## Homo sapiens Protein disulfide-isomerase A4 (PDIA4) (entries 1 to 292 of 1461)

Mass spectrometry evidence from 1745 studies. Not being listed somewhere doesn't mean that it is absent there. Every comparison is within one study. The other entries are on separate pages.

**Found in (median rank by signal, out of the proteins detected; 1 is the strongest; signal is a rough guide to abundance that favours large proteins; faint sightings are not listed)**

- RC-K8 cells — no. 6 of 7800 (1 study)
- Huh7 cells (Homo sapiens with MERS coronavirus) — no. 9 of 6900 (1 study)
- Huh7 cells (Homo sapiens with SARS coronavirus) — no. 11 of 6500 (1 study)
- prostate tumor orthograft (Homo sapiens with Mus musculus) — no. 9 of 3000 (1 study)
- HBLAK cells — no. 11 of 2400 (1 study)
- differentiated neural progenitor cells — no. 20 of 5900 (1 study)
- astrocytes (Homo sapiens with Human immunodeficiency virus 1 with Severe acute respiratory syndrome coronavirus 2) — no. 20 of 5600 (1 study)
- KMS-34 cells — no. 21 of 4700 (1 study)
- astrocytes (Homo sapiens with Severe acute respiratory syndrome coronavirus 2) — no. 25 of 5600 (1 study)
- SW1463 cells — no. 32 of 8600 (1 study)
- N/TERT-1 keratinocytes — no. 30 of 6900 (1 study)
- HepAD38 cells — no. 24 of 4400 (1 study)
- SK-N-SH cells (Homo sapiens with Severe acute respiratory syndrome coronavirus 2) — no. 25 of 4600 (1 study)
- Huh7 cells (Homo sapiens with Severe acute respiratory syndrome coronavirus 2) — no. 29 of 5900 (2 studies, 12 to 46)
- SU.86.86 cells — no. 34 of 7900 (1 study)
- WM239A cells — no. 33 of 7200 (1 study)
- MCF7 and T47D cells — no. 34 of 7400 (1 study)
- Hep3B2.1-7 cells — no. 33 of 6600 (1 study)
- oocytes — no. 18 of 1900 (1 study)
- SCC13 cells — no. 28 of 4400 (1 study)
- urothelial tumor cells — no. 26 of 3700 (1 study)
- induced hepatocytes — no. 34 of 5900 (1 study)
- gingival epithelial cells — no. 15 of 1100 (1 study)
- OCI-Ly1 cells — no. 41 of 7900 (1 study)
- LS180 cells — no. 51 of 11000 (1 study)
- 451Lu cells — no. 31 of 4000 (1 study)
- NCI-H929 cells — no. 46 of 8500 (1 study)
- 2-cell embryo — no. 39 of 6100 (1 study)
- GSC456 glioblastoma stem cells — no. 42 of 7000 (1 study)
- fibroblasts (Homo sapiens with human cytomegalovirus) — no. 42 of 6600 (1 study)
- SW1990 cells — no. 44 of 7000 (1 study)
- iPSC-derived neuronal cells — no. 46 of 7600 (1 study)
- cultured cancer cells — no. 49 of 8300 (1 study)
- bladder cancer cell lines — no. 38 of 4900 (1 study)
- RD cells (Homo sapiens with Enterovirus A71) — no. 28 of 2600 (1 study)
- urothelial tumoroids — no. 34 of 3800 (1 study)
- SF188 cells — no. 29 of 2800 (1 study)
- hESC-derived organoids — no. 47 of 7200 (1 study)
- Hs 578T cells — no. 42 of 5600 (2 studies, 37 to 47)
- TT cells — no. 51 of 8100 (1 study)
- HFFF-TERT fibroblasts (Homo sapiens with Human betaherpesvirus 5) — no. 48 of 7000 (2 studies, 44 to 52)
- chorionic villi — no. 20 of 1100 (2 studies, 7 to 32)
- germinal vesicle oocytes — no. 45 of 6000 (1 study)
- DKFZ-BT40 cells — no. 44 of 5600 (1 study)
- iPSC-derived astrocytes (Homo sapiens with JC polyomavirus) — no. 51 of 7600 (1 study)
- Calu-3 cells — no. 54 of 7400 (2 studies, 21 to 86)
- gastric cancer cell lines — no. 54 of 7500 (1 study)
- pancreas — no. 32 of 2600 (7 studies, 24 to 440)
- urothelial cells (Homo sapiens with BK polyomavirus) — no. 56 of 7500 (1 study)
- pancreatic cancer cell lines — no. 39 of 3500 (1 study)
- HCC827 cells — no. 44 of 4500 (2 studies, 21 to 68)
- LS1034 cells — no. 59 of 7900 (1 study)
- stem cell-derived cerebral organoids — no. 50 of 5600 (1 study)
- RPMI-8226 cells — no. 47 of 4900 (3 studies, 20 to 120)
- fibroblasts (Homo sapiens with Human betaherpesvirus 5) — no. 56 of 6900 (1 study)
- HFFF2 cells (Homo sapiens with Human betaherpesvirus 5) — no. 56 of 6800 (1 study)
- PEO1 cells — no. 54 of 6300 (1 study)
- retinal pigment epithelium — no. 58 of 7100 (1 study)
- pancreatic duct-like organoids — no. 50 of 5200 (2 studies, 21 to 78)
- urothelial cells — no. 60 of 7500 (1 study)
- SK-MEL-28 cells — no. 58 of 7000 (2 studies, 57 to 59)
- tumor — no. 55 of 6200 (1 study)
- HK-2 cells (Homo sapiens with Severe acute respiratory syndrome coronavirus 2) — no. 46 of 4300 (1 study)
- N/TERT keratinocytes — no. 48 of 4700 (1 study)
- 1BR3-hTERT cells — no. 61 of 7400 (1 study)
- internal thoracic artery endothelial cells — no. 39 of 3000 (1 study)
- renal proximal tubular epithelial cells — no. 62 of 7500 (1 study)
- HepG2 cells — no. 55 of 5800 (21 studies, middle half 34 to 140)
- KM12L4a cells — no. 54 of 5600 (1 study)
- H441 cells — no. 63 of 7600 (3 studies, 59 to 130)
- DKFZ-BT66 cells — no. 55 of 5700 (1 study)
- HFF-1 cells (Homo sapiens with Human betaherpesvirus 5) — no. 52 of 5100 (1 study)
- fibroblasts (Homo sapiens with Murine respirovirus) — no. 63 of 7300 (1 study)
- Calu-3 cells (Homo sapiens with Severe acute respiratory syndrome coronavirus 2) — no. 64 of 7400 (4 studies, 33 to 150)
- renal proximal tubular epithelial cells (Homo sapiens with BK polyomavirus) — no. 64 of 7500 (1 study)
- U251 cells — no. 55 of 5400 (3 studies, 45 to 140)
- MEL202 R625G-DEG cells — no. 67 of 7900 (1 study)
- LNCaP AI cells — no. 62 of 6700 (1 study)
- HFFF-TERT fibroblasts (Homo sapiens with human cytomegalovirus) — no. 58 of 5800 (1 study)
- enteroids — no. 61 of 6300 (1 study)
- osteosarcoma cells — no. 65 of 7100 (1 study)
- giant cell tumor of bone cells — no. 65 of 7000 (1 study)
- ovarian clear cell carcinoma cells — no. 61 of 6100 (1 study)
- pericytes (Homo sapiens with Severe acute respiratory syndrome coronavirus 2) — no. 63 of 6500 (1 study)
- SNU-C5 cells (Homo sapiens with Escherichia coli) — no. 75 of 9100 (1 study)
- THP-1 macrophages (Homo sapiens with Vaccinia virus) — no. 67 of 7200 (1 study)
- VL-17A cells — no. 62 of 6100 (1 study)
- ABC-1 cells — no. 46 of 3300 (1 study)
- dermal microvascular endothelial cells — no. 66 of 6700 (2 studies, 39 to 94)
- pericytes — no. 66 of 6500 (1 study)
- RERF-LC-KJ cells — no. 47 of 3300 (1 study)
- A549 cells (Homo sapiens with Simian adenovirus Y25 with Severe acute respiratory syndrome coronavirus 2) — no. 66 of 6400 (1 study)
- SNU-C5 cells — no. 74 of 8000 (1 study)
- bone marrow plasma cells — no. 58 of 4900 (2 studies, 6 to 110)
- BJ-5ta cells — no. 67 of 6400 (1 study)
- GAMG cells — no. 70 of 7000 (2 studies, 60 to 80)
- iPSC-derived cardioids — no. 57 of 4600 (1 study)
- blastocyst — no. 64 of 5800 (1 study)
- HCCLM3 cells — no. 65 of 5800 (1 study)
- cancer cell lines — no. 71 of 6900 (2 studies, 36 to 110)
- NB4 cells — no. 66 of 6000 (1 study)
- HSMM-C3 cells — no. 55 of 4100 (1 study)
- 293T cells (Homo sapiens with Severe acute respiratory syndrome coronavirus 2) — no. 75 of 7600 (1 study)
- A549-hACE2 cells — no. 71 of 6700 (1 study)
- BeWo b30 cells — no. 55 of 4000 (1 study)
- pericytes (Homo sapiens with Human immunodeficiency virus 1 with Severe acute respiratory syndrome coronavirus 2) — no. 70 of 6500 (1 study)
- iPSC-derived neural cells — no. 79 of 8300 (1 study)
- OKF6/TERT1 cells — no. 56 of 4100 (1 study)
- K029A cells — no. 71 of 6600 (1 study)
- choroid plexus organoids — no. 70 of 6300 (1 study)
- cartilage chondrocytes — no. 49 of 3100 (1 study)
- dermal lymphatic endothelial cells — no. 61 of 4600 (1 study)
- 1411H cells — no. 42 of 2100 (1 study)
- MD55A3 cells — no. 81 of 7700 (1 study)
- SK-N-SH cells — no. 54 of 3300 (1 study)
- A549-hACE2 cells (Homo sapiens with Severe acute respiratory syndrome coronavirus 2) — no. 77 of 6700 (1 study)
- iPSC-derived retinal pigment epithelium — no. 82 of 7600 (1 study)
- osteoblasts — no. 80 of 7100 (1 study)
- low-grade serous ovarian carcinoma cell lines — no. 71 of 5500 (1 study)
- NT2-D1 cells — no. 67 of 4800 (1 study)
- SiHa cells (Homo sapiens with Human papillomavirus type 16) — no. 61 of 3900 (1 study)
- SW1710 cells — no. 49 of 2500 (1 study)
- OMM2.3 cells — no. 56 of 3300 (1 study)
- BPH1 cells — no. 39 of 1600 (1 study)
- neuroepithelial stem cells — no. 56 of 3200 (1 study)
- differentiated neurons — no. 56 of 3200 (1 study)
- liver sinusoidal endothelial cells — no. 82 of 6800 (1 study)
- mammary epithelial and breast cancer cell lines — no. 65 of 4300 (1 study)
- CHME3 cells — no. 61 of 3800 (1 study)
- SK-N-SH cells (Homo sapiens with Japanese encephalitis virus) — no. 57 of 3200 (1 study)
- proximal tubular epithelial cells — no. 81 of 6400 (1 study)
- brainstem organoids — no. 56 of 3000 (1 study)
- exocrine pancreas — no. 78 of 5800 (2 studies, 61 to 95)
- 22Rv1 cells — no. 73 of 5100 (9 studies, middle half 53 to 140)
- iPSC-derived cardiac cells — no. 85 of 6800 (1 study)
- ovarian tumor — no. 88 of 7300 (3 studies, 78 to 230)
- lentoid bodies — no. 96 of 8700 (1 study)
- SW48 cells — no. 60 of 3400 (1 study)
- MRC-5 cells (Homo sapiens with Simian adenovirus Y25 with Severe acute respiratory syndrome coronavirus 2) — no. 81 of 5900 (1 study)
- mammary xenograft tumor (Homo sapiens with Mus musculus) — no. 95 of 8100 (1 study)
- myospheres — no. 53 of 2500 (1 study)
- pleura — no. 80 of 5500 (1 study)
- mesangial cells — no. 89 of 6800 (1 study)
- Caco-2 cells (Homo sapiens with Severe acute respiratory syndrome coronavirus 2) — no. 77 of 5100 (4 studies, 40 to 150)
- KYSE-270 cells — no. 99 of 8300 (1 study)
- patient-derived tumoroids — no. 89 of 6600 (1 study)
- 1321N1 cells — no. 110 of 11000 (1 study)
- HLE-B3 cells — no. 75 of 4600 (1 study)
- RH36 cells — no. 72 of 4300 (1 study)
- NALM-6 cells — no. 100 of 8100 (1 study)
- acute myeloid leukemia cells — no. 73 of 4300 (1 study)
- SNU-423 cells — no. 92 of 6600 (1 study)
- kidney tubular epithelial cells — no. 110 of 9200 (1 study)
- bone marrow mesenchymal stem cells — no. 72 of 4000 (3 studies, 46 to 330)
- GP2d cells — no. 90 of 6200 (1 study)
- brain microvascular endothelial cells — no. 80 of 4900 (5 studies, 73 to 190)
- SGBS preadipocytes — no. 59 of 2600 (1 study)
- naive pluripotent stem cells — no. 76 of 4300 (1 study)
- Capan-2 cells — no. 57 of 2400 (3 studies, 41 to 57)
- NUGC-4 cells — no. 56 of 2300 (1 study)
- neural stem cells — no. 110 of 8400 (2 studies, 100 to 110)
- colorectal cancer organoids — no. 80 of 4600 (4 studies, 29 to 220)
- pancreatic islets — no. 80 of 4700 (3 studies, 23 to 270)
- HFFF-TERT fibroblasts — no. 98 of 6900 (2 studies, 71 to 120)
- pancreatic neuroendocrine neoplasm — no. 99 of 7000 (1 study)
- BT-549 cells — no. 91 of 5900 (4 studies, 30 to 180)
- OVSAHO cells — no. 84 of 5000 (1 study)
- HUVEC — no. 93 of 6000 (7 studies, 68 to 180)
- SK-N-SH cells (Homo sapiens with West Nile virus) — no. 68 of 3200 (1 study)
- COR-L24 cells — no. 110 of 8500 (1 study)
- ovarian carcinoma — no. 80 of 4400 (1 study)
- HFFF-TERT fibroblasts (Homo sapiens with Vaccinia virus) — no. 100 of 6900 (2 studies, 72 to 130)
- valve interstitial cells — no. 100 of 7600 (1 study)
- OV231 cells — no. 100 of 7200 (1 study)
- liver spheroids — no. 74 of 3700 (2 studies, 48 to 100)
- luminal progenitor cells — no. 93 of 5800 (1 study)
- VM-Cub-1 cells — no. 60 of 2400 (1 study)
- patient-derived glioblastoma cells — no. 79 of 4100 (1 study)
- blood outgrowth endothelial cells — no. 110 of 8300 (1 study)
- hepatic stellate cells — no. 100 of 6400 (1 study)
- lung tumor — no. 86 of 4700 (5 studies, 56 to 230)
- intestinal epithelial cell monolayers — no. 94 of 5500 (1 study)
- myoblasts (Homo sapiens with Zika virus) — no. 73 of 3300 (1 study)
- MM.1S cells — no. 96 of 5600 (8 studies, middle half 49 to 110)
- 3D bone model — no. 74 of 3300 (1 study)
- embryonic stem cells — no. 110 of 7100 (6 studies, 45 to 190)
- C3A cells — no. 76 of 3400 (1 study)
- CFPAC-1 cells — no. 60 of 2200 (2 studies, 48 to 73)
- pancreatic tumor epithelium — no. 73 of 3200 (1 study)
- iPSC-derived astrocytes — no. 110 of 6800 (4 studies, 49 to 180)
- JJN-3 cells — no. 120 of 8400 (1 study)
- Ewing sarcoma xenograft tumors (Homo sapiens with Mus musculus) — no. 98 of 5600 (1 study)
- Panc 10.05 cells — no. 97 of 5500 (1 study)
- trophectoderm stem cells — no. 72 of 3000 (1 study)
- H4 cells — no. 94 of 5100 (1 study)
- Expi293F cells — no. 77 of 3400 (1 study)
- HFFF2 cells — no. 110 of 6700 (1 study)
- hepatocytes — no. 81 of 3500 (7 studies, 34 to 290)
- pancreatic ductal adenocarcinoma cells — no. 52 of 1400 (1 study)
- placenta barrier model — no. 120 of 7000 (1 study)
- TEX cells — no. 110 of 6800 (1 study)
- MOLT-4 cells — no. 100 of 5600 (2 studies, 97 to 110)
- myoblasts — no. 72 of 2700 (2 studies, 71 to 73)
- Ishikawa cells — no. 100 of 5400 (2 studies, 34 to 170)
- Mono-Mac-6 cells — no. 110 of 6000 (1 study)
- LM2 cells — no. 120 of 7400 (1 study)
- A-498 cells — no. 100 of 5300 (2 studies, 58 to 150)
- SH-SY5Y cells — no. 120 of 7100 (16 studies, middle half 87 to 200)
- MM6 cells — no. 110 of 5900 (1 study)
- SW480 and SW620 cells — no. 87 of 3700 (1 study)
- NCI-H1568 cells — no. 120 of 7200 (1 study)
- HMC3 cells — no. 130 of 8100 (2 studies, 110 to 150)
- HaCaT cells (Homo sapiens with Human alphaherpesvirus 1) — no. 110 of 5800 (1 study)
- ME-1 cells — no. 110 of 5800 (1 study)
- low-density neutrophils — no. 83 of 3200 (1 study)
- MKN45 cells — no. 72 of 2400 (1 study)
- bronchial epithelial cells (Homo sapiens with Severe acute respiratory syndrome coronavirus 2) — no. 110 of 5400 (1 study)
- RMG-1 cells — no. 74 of 2500 (1 study)
- lymphoblastoid cells — no. 88 of 3600 (2 studies, 84 to 93)
- BxPC-3 cells — no. 79 of 2800 (4 studies, 57 to 220)
- liver endothelial cells — no. 140 of 8400 (1 study)
- CHLA-266 cells — no. 78 of 2700 (1 study)
- bronchial epithelial cells (Homo sapiens with Severe acute respiratory syndrome-related coronavirus) — no. 110 of 5400 (1 study)
- metastatic pancreatic ductal adenocarcinoma tumor — no. 130 of 7000 (1 study)
- SUM159PT cells — no. 110 of 5600 (6 studies, 62 to 610)
- A673 cells — no. 120 of 5900 (2 studies, 84 to 150)
- intestinal organoid monolayers (Homo sapiens with microbial community) — no. 120 of 6300 (1 study)
- Huh7 cells — no. 120 of 6500 (14 studies, middle half 46 to 200)
- aortic endothelial cells — no. 120 of 6100 (2 studies, 72 to 170)
- iPSC-derived myoblasts — no. 120 of 5700 (1 study)
- NCM460 cells — no. 57 of 1300 (1 study)
- AC16 cells (Homo sapiens with Severe acute respiratory syndrome coronavirus 2) — no. 100 of 4400 (1 study)
- T2 cells — no. 110 of 4700 (1 study)
- PC-3 and PC-3M cells — no. 81 of 2600 (1 study)
- synovial fibroblasts — no. 100 of 4100 (2 studies, 75 to 130)
- BT40 cells — no. 110 of 4600 (1 study)
- NB1 cells — no. 150 of 8300 (2 studies, 44 to 250)
- fibroblasts — no. 120 of 5700 (6 studies, 62 to 380)
- peripheral blood mononuclear cells — no. 120 of 5900 (5 studies, 56 to 440)
- MCF7-TR cells — no. 58 of 1300 (1 study)
- cardiac endothelial cells — no. 150 of 8400 (1 study)
- bone marrow stromal stem cells — no. 99 of 3700 (1 study)
- meibomian gland carcinoma cells — no. 100 of 3800 (1 study)
- PC-3 cells — no. 120 of 5800 (10 studies, middle half 82 to 180)
- hepatic progenitor cells — no. 95 of 3400 (1 study)
- iPSC-derived endothelial cells — no. 140 of 6700 (1 study)
- neural progenitor cells — no. 100 of 4000 (6 studies, 41 to 410)
- NCH82 cells — no. 84 of 2600 (1 study)
- U-87 MG cells — no. 120 of 5200 (4 studies, 92 to 150)
- cerebral organoids — no. 120 of 5400 (9 studies, middle half 74 to 160)
- PNT1A cells — no. 120 of 5300 (1 study)
- KBM-7 cells — no. 140 of 7500 (1 study)
- Ewing sarcoma cells — no. 140 of 7300 (1 study)
- HCT116 cells — no. 120 of 5100 (34 studies, middle half 90 to 190)
- HUVEC-CS cells — no. 130 of 5900 (1 study)
- cortical organoids — no. 120 of 4800 (5 studies, 51 to 250)
- LNCaP-abl cells — no. 73 of 1900 (1 study)
- SD-1 cells — no. 130 of 5700 (1 study)
- HPAC cells — no. 83 of 2400 (3 studies, 60 to 150)
- mesenchymal stem cells — no. 120 of 4800 (4 studies, 40 to 200)
- induced pluripotent stem cells — no. 140 of 7000 (20 studies, middle half 98 to 190)
- exocrine pancreas parenchyma — no. 86 of 2500 (1 study)
- MDA-MB-468 cells — no. 130 of 5600 (5 studies, 74 to 290)
- Panc-1 cells — no. 130 of 5300 (9 studies, middle half 100 to 210)
- bronchial epithelial cells — no. 110 of 3600 (2 studies, 100 to 110)
- A549 cells — no. 140 of 6200 (32 studies, middle half 80 to 210)
- KURAMOCHI cells — no. 120 of 5100 (1 study)
- distal colon — no. 70 of 1600 (1 study)
- EA.hy926 cells — no. 160 of 7900 (2 studies, 150 to 170)
- AMO-1 cells — no. 110 of 3900 (2 studies, 80 to 140)
- 2102Ep cells — no. 100 of 3200 (1 study)
- cultured breast cell line — no. 150 of 6900 (1 study)
- AsPC-1 cells — no. 110 of 4000 (3 studies, 95 to 120)
- H1792 cells — no. 97 of 2900 (1 study)
- low-grade serous ovarian cancer cells — no. 100 of 3400 (1 study)
- endothelial colony forming cells — no. 160 of 8300 (1 study)
- iPS cells — no. 100 of 3400 (5 studies, 39 to 200)
- HT-29 cells — no. 150 of 7100 (6 studies, 120 to 510)
- Kasumi-1 cells — no. 120 of 4500 (3 studies, 52 to 160)
- UPMM3 cells — no. 100 of 3200 (1 study)
- WI-38 cells — no. 92 of 2500 (1 study)
- honeycomb cyst airway — no. 110 of 3500 (1 study)
- Tig120 fibroblasts — no. 110 of 3500 (1 study)
- U1 cells (Homo sapiens with Human immunodeficiency virus 1) — no. 150 of 6400 (1 study)
- A549 cells (Homo sapiens with Influenza A virus) — no. 170 of 8600 (3 studies, 83 to 190)
- LNCaP cells — no. 130 of 5000 (8 studies, middle half 84 to 340)
- nasal mucosa — no. 92 of 2400 (2 studies, 58 to 130)
- A549 cells (Homo sapiens with Human adenovirus C serotype 5) — no. 140 of 5600 (1 study)
- lung endothelial cells — no. 170 of 8500 (1 study)
- PL45 cells — no. 94 of 2500 (1 study)
- SKOV3-IP1 cells — no. 150 of 6300 (1 study)
- RKO cells — no. 140 of 5200 (9 studies, middle half 110 to 160)